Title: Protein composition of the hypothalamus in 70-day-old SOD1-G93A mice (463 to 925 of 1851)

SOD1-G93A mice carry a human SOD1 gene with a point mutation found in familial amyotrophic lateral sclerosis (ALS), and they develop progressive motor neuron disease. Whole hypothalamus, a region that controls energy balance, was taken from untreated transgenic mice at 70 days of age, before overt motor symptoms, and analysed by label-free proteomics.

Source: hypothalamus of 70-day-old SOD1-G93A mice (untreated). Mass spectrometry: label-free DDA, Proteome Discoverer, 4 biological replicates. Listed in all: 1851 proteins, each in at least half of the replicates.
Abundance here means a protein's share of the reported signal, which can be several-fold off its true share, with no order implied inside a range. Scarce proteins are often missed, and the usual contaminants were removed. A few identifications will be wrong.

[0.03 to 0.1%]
Ak4; Akr1a1; Cfl2; Csrp1; Ctbp1; Dtd1; Eif5a; Hsph1; Lsamp; Ly6h; Ndufa7; Ndufb4; Ndufs5; Ndufs6; Pfkp; Ptprn2; Rab9b; Rasal1; Sh3glb2; Synj1.
Tomm70; Wars1.

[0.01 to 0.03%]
Aak1; Aars1; Abr; Acaa2; Acadl; Acadm; Acat2; Acot13; Acot9; Acp1.
Acsl6; Actn1; Actr1b; Actr2; Adam22; Add1; Add2; Adh5; Adk; Ahcy.
Ahsa1; Ak3; Akr1b1; Aldh1l1; Aldh7a1; Anxa6; Ap1b1; Araf; Arf4; Arf5.
Arhgap1; Arl8a; Arl8b; Arpc1a; Arpc3; Arpc4; Arpc5l; Atic; Atl1; Atox1.
Atp1b3; Atp2b1; Atp2b4; Atp6v1f; Atp6v1g1; Atp8a1; Auh; Avp; Bcat1; Blvrb.
Bpnt1; Bsg; C1qbp; C3; Cacna2d2; Cacybp; Cadm1; Cadm2; Cadm3; Cadps.
Calb1; Camk2d; Camk2g; Camkv; Cap2; Capzb; Cars1; Cct2; Cct5; Cct8.
Cd47; Cd9; Cdc37; Cdk5; Cds2; Chchd3; Chchd6; Chmp4b; Chordc1; Cmpk1.
Cndp2; Cnpy2; Cnrip1; Cntn1; Cops3; Cops4; Cops8; Coro1a; Coro1c; Cpe.
Cplx1; Cpne6; Cryab; Crym; Cstb; Ctnnb1; Ctsb; Ctsd; Cyb5b; Cyb5r3.
Cyfip2; Dad1; Dars1; Dbn1; Dclk1; Dctn1; Dctn2; Ddah2; Ddx17; Ddx39b.
Ddx5; Decr1; Dhrs4; Dlg1; Dmtn; Dnaja2; Dnajc6; Dnm1l; Dnm3; Dync1h1.
Dync1li1; Dynll1; Dynlrb1; Eci1; Eef1b; Eef1d; Ehd3; Eif4a2; Eif4b; Eif4h.
Elob; Eml2; Endod1; Ensa; Epb41l1; Erp29; Esd; Etfa; Etfb; Fbxo2.
Fhl1; Fis1; Fkbp4; Fxyd6; G6pdx; Gabarapl2; Gabra1; Gabrb2; Gad1; Gars1.
Gja1; Glod4; Glrx; Glrx3; Gls; Gltp; Gmfb; Gnai1; Gnaz; Gng12.
Gng4; Gpd1; Gpd1l; Gpd2; Gphn; Gpr37l1; Grhpr; Gsk3b; H1-3; Hacd3.
Hadha; Hadhb; Hagh; Hap1; Hars1; Hdgfl3; Hdhd2; Hepacam; Hgs; Hmga1.
Hmgb1; Hnrnpa1; Hnrnpa3; Hnrnph1; Hnrnpu; Hp1bp3; Hras; Hsd17b10; Hyou1; Iars2.
Idh1; Impa1; Impact; Ivd; Jam3; Kif1a; Kif2a; Kif5b; Kif5c; Kpnb1.
L1cam; Lancl2; Lap3; Letm1; Lgalsl; Lgi1; Lin7c; Lmna; Lmnb2; Lta4h.
Lxn; Lypla2; Maoa; Maob; Map1lc3a; Map4; Mapk3; Mapre2; Matr3; Me1.
Mpc2; Mtarc2; Mtch2; Mthfd1; Mtnd1; Myl12b; Myl6; Napa; Ncam2; Nckap1.
Ncl; Ndrg1; Ndrg3; Ndrg4; Ndufa11; Ndufa5; Ndufb11; Ndufb5; Ndufb7; Ndufb8.
Ndufb9; Ndufs7; Ndufs8; Ndufv3; Necap1; Nedd8; Nefh; Nfasc; Nherf1; Nif3l1.
Nipsnap1; Nipsnap2; Nipsnap3b; Nlgn3; Nrcam; Nsfl1c; Ntm; Nucb1; Nudc; Nudt3.
Nutf2; Oat; Ola1; Omg; Opa1; P4hb; Pabpc1; Pacs1; Pafah1b1; Pafah1b2.
Pafah1b3; Pals2; Pc; Pcbp2; Pde1b; Pdhx; Pdxp; Pepd; Pfkl; Pgd.
Pgm2l1; Pgp; Phf24; Phgdh; Phpt1; Phyhip; Phyhipl; Pip4k2a; Pip4k2b; Pitpna.
Plpp3; Por; Ppa1; Ppid; Ppm1a; Ppp1ca; Ppp1cb; Ppp1r7; Ppp2cb; Ppp3cb.
Ppp5c; Prepl; Prkar1a; Prkar2a; Prkar2b; Prkcb; Prkcg; Prnp; Prrt2; Prxl2a.
Psat1; Psip1; Psma1; Psma3; Psma4; Psma5; Psma6; Psma7; Psmb1; Psmb2.
Psmb4; Psmb5; Psmb6; Psmb7; Psmc1; Psmc2; Ptma; Ptms; Ptpa; Ptprn.
Pygm; Rab1b; Rab2b; Rab35; Rab5a; Rab5b; Rab5c; Rab6b; Rad23b; Rala.
Ranbp1; Rap2a; Rdx; Reep5; Rhog; Rida; Rph3a; Rpl11; Rpl12; Rpl18.
Rpl23; Rpl23a; Rpl31; Rpl6; Rpl7; Rpl8; Rplp2; Rps14; Rps18; Rps20.
Rps25; Rps3; Rps3a; Rps6; Rps8; Rps9; Rpsa; Rufy3; Samm50; Sars1.
Sccpdh; Scg5; Scn2a; Scn2b; Sdhb; Septin8; Serpina1d; Sfxn1; Sh3bgrl3; Skp1.
Slc17a6; Slc1a4; Slc25a1; Slc25a18; Slc2a1; Slc2a3; Slc4a10; Slc6a17; Slc6a9; Slc8a2.
Smap1; Sncg; Snd1; Snx27; Spr; Srcin1; Srsf1; Srsf2; St13; Stk39.
Stum; Stx12; Syncrip; Syt5; Taldo1; Tceal5; Tecr; Timm13; Timm29; Timm50.
Timm9; Tmem30a; Tmem65; Tmod2; Tmpo; Tom1l2; Tomm20; Tpd52l2; Tpm1; Tprg1l.
Tpt1; Tsnax; Tst; Ttyh1; Txnl1; Ube2l3; Ube2m; Ubqln2; Uqcr10; Usp5.
Vamp1; Vapa; Vim; Vps26a; Vps29; Vps35; Wbp2; Wdr1; Wdr13; Wdr37.
Yes1.